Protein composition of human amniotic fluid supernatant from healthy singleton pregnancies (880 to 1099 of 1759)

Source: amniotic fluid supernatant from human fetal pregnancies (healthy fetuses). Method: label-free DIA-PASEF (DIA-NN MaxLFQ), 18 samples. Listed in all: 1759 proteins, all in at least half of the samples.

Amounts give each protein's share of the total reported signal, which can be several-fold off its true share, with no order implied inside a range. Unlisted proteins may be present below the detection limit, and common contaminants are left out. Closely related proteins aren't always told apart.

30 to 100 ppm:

| gene | protein name |
| --- | --- |
| ADAM10 | Disintegrin and metalloproteinase domain-containing protein 10 |
| ADGRG1 | Adhesion G-protein coupled receptor G1 |
| AK2 | Adenylate kinase 2, mitochondrial |
| AKR1B1 | Aldo-keto reductase family 1 member B1 |
| ALDH3B1 | Aldehyde dehydrogenase family 3 member B1 |
| ALPI | Intestinal-type alkaline phosphatase |
| ANGPTL6 | Angiopoietin-related protein 6 |
| ANXA7 | Annexin A7 |
| ANXA8/ANXA8L1 | Annexin A8 |
| APLP2 | Amyloid beta precursor like protein 2 |
| APRT | Adenine phosphoribosyltransferase |
| ARHGDIB | Rho GDP-dissociation inhibitor 2 |
| ASAH1 | Acid ceramidase |
| ASS1 | Argininosuccinate synthase |
| ATP1B1 | Sodium/potassium-transporting ATPase subunit beta-1 |
| ATP5F1B | ATP synthase F(1) complex subunit beta, mitochondrial |
| B3GNT3 | N-acetyllactosaminide beta-1,3-N-acetylglucosaminyltransferase 3 |
| BCHE | Cholinesterase |
| BOC | Brother of CDO |
| BROX | BRO1 domain-containing protein BROX |
| C16orf89 | UPF0764 protein C16orf89 |
| C1QA | Complement C1q subcomponent subunit A |
| C4BPA | C4b-binding protein alpha chain |
| CAB39 | Calcium-binding protein 39 |
| CAND1 | Cullin-associated NEDD8-dissociated protein 1 |
| CANT1 | Soluble calcium-activated nucleotidase 1 |
| CAPNS1 | Calpain small subunit 1 |
| CAPZA1 | F-actin-capping protein subunit alpha-1 |
| CBR3/CBR1 | Carbonyl reductase [NADPH] 3 |
| CCDC80 | Coiled-coil domain-containing protein 80 |
| CCT6A | T-complex protein 1 subunit zeta |
| CCT8 | T-complex protein 1 subunit theta |
| CD81 | CD81 antigen |
| CDH3 | Cadherin-3 |
| CDH8 | Cadherin-8 |
| CELA3B/CELA3A | Chymotrypsin-like elastase family member 3B |
| CETP | Cholesteryl ester transfer protein |
| CGREF1 | Cell growth regulator with EF hand domain protein 1 |
| CHAMP1 | Chromosome alignment-maintaining phosphoprotein 1 |
| CHGA | Chromogranin-A |
| CHGB | Secretogranin-1 |
| CHMP5 | Charged multivesicular body protein 5 |
| CHSY3 | Chondroitin sulfate synthase 3 |
| CIB1 | Calcium and integrin-binding protein 1 |
| CILP | Cartilage intermediate layer protein 1 |
| CLN5 | Bis(monoacylglycero)phosphate synthase CLN5 |
| CLTB | Clathrin light chain B |
| CMPK1 | UMP-CMP kinase |
| COL16A1 | Collagen alpha-1(XVI) chain |
| COL5A3 | Collagen alpha-3(V) chain |
| COL7A1 | Collagen alpha-1(VII) chain |
| COL9A1 | Collagen alpha-1(IX) chain |
| CPA4 | Carboxypeptidase A4 |
| CPVL | Probable serine carboxypeptidase CPVL |
| CPXM2 | Inactive carboxypeptidase-like protein X2 |
| CRELD1 | Protein disulfide isomerase CRELD1 |
| CRHBP | Corticotropin-releasing factor-binding protein |
| CRIP1 | Cysteine-rich protein 1 |
| CRYAB | Alpha-crystallin B chain |
| CSRP1 | Cysteine and glycine-rich protein 1 |
| CYRIB | CYFIP-related Rac1 interactor B |
| DCHS1 | Protocadherin-16 |
| DDTL/DDT | D-dopachrome decarboxylase-like protein |
| DPEP1 | Dipeptidase 1 |
| DPYSL2 | Dihydropyrimidinase-related protein 2 |
| EFCAB14 | EF-hand calcium-binding domain-containing protein 14 |
| EGFR | Epidermal growth factor receptor |
| ELANE | Neutrophil elastase |
| EMILIN1 | EMILIN-1 |
| EPHB2 | Ephrin type-B receptor 2 |
| EPS8L1 | Epidermal growth factor receptor kinase substrate 8-like protein 1 |
| ERP44 | Endoplasmic reticulum resident protein 44 |
| ERVMER34-1 | Endogenous retroviral envelope protein HEMO |
| ESD | S-formylglutathione hydrolase |
| EXT2 | Exostosin-2 |
| F5 | Coagulation factor V |
| F7 | Coagulation factor VII |
| FAH | Fumarylacetoacetase |
| FAM151A | Protein FAM151A |
| FDPS | Farnesyl pyrophosphate synthase |
| FGFR4 | Fibroblast growth factor receptor 4 |
| FKBP1A | Peptidyl-prolyl cis-trans isomerase FKBP1A |
| GALE | UDP-glucose 4-epimerase |
| GALM | Galactose mutarotase |
| GALNT7 | N-acetylgalactosaminyltransferase 7 |
| GBA1 | Lysosomal acid glucosylceramidase |
| GDF6 | Growth/differentiation factor 6 |
| GLA | Alpha-galactosidase A |
| GLUL | Glutamine synthetase |
| GMFB | Glia maturation factor beta |
| GNA11 | Guanine nucleotide-binding protein subunit alpha-11 |
| GNAI3 | Guanine nucleotide-binding protein G(i) subunit alpha-3 |
| GNS | N-acetylglucosamine-6-sulfatase |
| GOT1 | Aspartate aminotransferase, cytoplasmic |
| GRB2 | Growth factor receptor-bound protein 2 |
| HEBP2 | Heme-binding protein 2 |
| HNRNPA1 | Heterogeneous nuclear ribonucleoprotein A1 |
| HSPA13 | Heat shock 70 kDa protein 13 |
| HSPE1 | 10 kDa heat shock protein, mitochondrial |
| HYOU1 | Hypoxia up-regulated protein 1 |
| IDS | Iduronate 2-sulfatase |
| IGDCC4 | Immunoglobulin superfamily DCC subclass member 4 |
| IGHV3OR16-12 | Immunoglobulin heavy variable 3/OR16-12 (non-functional) |
| IGKV1-8 | Immunoglobulin kappa variable 1-8 |
| IGKV2-28/IGKV2D-28 | Immunoglobulin kappa variable 2-28 |
| IL1R1 | Interleukin-1 receptor type 1 |
| ITGAV | Integrin alpha-V |
| JAML | Junctional adhesion molecule-like |
| JCHAIN | Immunoglobulin J chain |
| KIRREL1 | Kin of IRRE-like protein 1 |
| LAMC3 | Laminin subunit gamma-3 |
| LDLR | Low-density lipoprotein receptor |
| LEFTY2 | Left-right determination factor 2 |
| LGALS7 | Galectin-7 |
| LIPF | Gastric triacylglycerol lipase |
| LOXL3 | Lysyl oxidase homolog 3 |
| LRP1 | Prolow-density lipoprotein receptor-related protein 1 |
| LY6H | Lymphocyte antigen 6H |
| LYPD6B | Ly6/PLAUR domain-containing protein 6B |
| MANSC1 | MANSC domain-containing protein 1 |
| MCAM | Cell surface glycoprotein MUC18 |
| MEGF8 | Multiple epidermal growth factor-like domains protein 8 |
| MERTK | Tyrosine-protein kinase Mer |
| MGAT2 | Alpha-1,6-mannosyl-glycoprotein 2-beta-N-acetylglucosaminyltransferase |
| MMP10 | Stromelysin-2 |
| MUC4 | Mucin-4 |
| MYRF | Myelin regulatory factor |
| NAPA | Alpha-soluble NSF attachment protein |
| NAPSA | Napsin-A |
| NUDT5 | ADP-sugar pyrophosphatase |
| OBP2A | Odorant-binding protein 2a |
| OSMR | Oncostatin-M-specific receptor subunit beta |
| OXT | Oxytocin-neurophysin 1 |
| PAMR1 | Inactive serine protease PAMR1 |
| PDCD10 | Programmed cell death protein 10 |
| PDLIM1 | PDZ and LIM domain protein 1 |
| PGA4/PGA3/PGA5 | Pepsin A-4 |
| PGM1 | Phosphoglucomutase-1 |
| PHGDH | D-3-phosphoglycerate dehydrogenase |
| PLAUR | Urokinase plasminogen activator surface receptor |
| PLIN3 | Perilipin-3 |
| PLOD2 | Procollagen-lysine,2-oxoglutarate 5-dioxygenase 2 |
| PLS1 | Plastin-1 |
| PLSCR1 | Phospholipid scramblase 1 |
| PNP | Purine nucleoside phosphorylase |
| POMGNT1 | Protein O-linked-mannose beta-1,2-N-acetylglucosaminyltransferase 1 |
| PRAP1 | Proline-rich acidic protein 1 |
| PROC | Vitamin K-dependent protein C |
| PRSS23 | Serine protease 23 |
| PSMA2 | Proteasome subunit alpha type-2 |
| PSMA3 | Proteasome subunit alpha type-3 |
| PSMA6 | Proteasome subunit alpha type-6 |
| PSMA7 | Proteasome subunit alpha type-7 |
| PSMB2 | Proteasome subunit beta type-2 |
| PSMC1 | 26S proteasome regulatory subunit 4 |
| PTPRF | Receptor-type tyrosine-protein phosphatase F |
| PYGL | Glycogen phosphorylase, liver form |
| RAB10 | Ras-related protein Rab-10 |
| RACK1 | Small ribosomal subunit protein RACK1 |
| RARRES2 | Retinoic acid receptor responder protein 2 |
| RBP1 | Retinol-binding protein 1 |
| REG1A | Lithostathine-1-alpha |
| RNASE4 | Ribonuclease 4 |
| ROBO1 | Roundabout homolog 1 |
| ROR1 | Inactive tyrosine-protein kinase transmembrane receptor ROR1 |
| RTN4RL2 | Reticulon-4 receptor-like 2 |
| S100A16 | Protein S100-A16 |
| SARS1 | Serine--tRNA ligase, cytoplasmic |
| SCARB1 | Scavenger receptor class B member 1 |
| SCEL | Sciellin |
| SCGB2A1 | Mammaglobin-B |
| SEMA4B | Semaphorin-4B |
| SEPTIN7 | Septin-7 |
| SERPINB5 | Serpin B5 |
| SIL1 | Nucleotide exchange factor SIL1 |
| SLC3A1 | Amino acid transporter heavy chain SLC3A1 |
| SLC44A2 | Choline transporter-like protein 2 |
| SLC44A4 | Choline transporter-like protein 4 |
| SLIT2 | Slit homolog 2 protein |
| SPTAN1 | Spectrin alpha chain, non-erythrocytic 1 |
| SRPX | Sushi repeat-containing protein SRPX |
| SSC5D | Soluble scavenger receptor cysteine-rich domain-containing protein SSC5D |
| STK24 | Serine/threonine-protein kinase 24 |
| SUSD2 | Sushi domain-containing protein 2 |
| TACSTD2 | Tumor-associated calcium signal transducer 2 |
| TBCA | Tubulin-specific chaperone A |
| THBS3 | Thrombospondin-3 |
| THBS4 | Thrombospondin-4 |
| TIMP3 | Metalloproteinase inhibitor 3 |
| TMEM132A | Transmembrane protein 132A |
| TOLLIP | Toll-interacting protein |
| TPM2 | Tropomyosin beta chain |
| TREM2 | Triggering receptor expressed on myeloid cells 2 |
| TSG101 | Tumor susceptibility gene 101 protein |
| TSKU | Tsukushi |
| TYMP | Thymidine phosphorylase |
| VIL1 | Villin-1 |
| VIT | Vitrin |
| VMO1 | Vitelline membrane outer layer protein 1 homolog |
| VWF | von Willebrand factor |
| WARS1 | Tryptophan--tRNA ligase, cytoplasmic |

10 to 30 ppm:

| gene | name |
| --- | --- |
| ART3 | Ecto-ADP-ribosyltransferase 3 |
| ATP1A1 | Sodium/potassium-transporting ATPase subunit alpha-1 |
| CBR1 | Carbonyl reductase [NADPH] 1 |
| CPXM1 | Probable carboxypeptidase X1 |
| CRP | C-reactive protein |
| CTSH | Pro-cathepsin H |
| DSTN | Destrin |
| GLB1 | Beta-galactosidase |
| GLIPR2 | Golgi-associated plant pathogenesis-related protein 1 |
| MYO1A | Unconventional myosin-Ia |
| PSMA5 | Proteasome subunit alpha type-5 |
| QPRT | Nicotinate-nucleotide pyrophosphorylase [carboxylating] |
| RARRES1 | Retinoic acid receptor responder protein 1 |
| SLC2A3 | Solute carrier family 2, facilitated glucose transporter member 3 |
| SLC38A10 | Solute carrier family 38 member 10 |
| SLC5A1 | Sodium/glucose cotransporter 1 |
| SLC5A12 | Sodium-coupled monocarboxylate transporter 2 |
| STEAP4 | Metalloreductase STEAP4 |
| UBA1 | Ubiquitin-like modifier-activating enzyme 1 |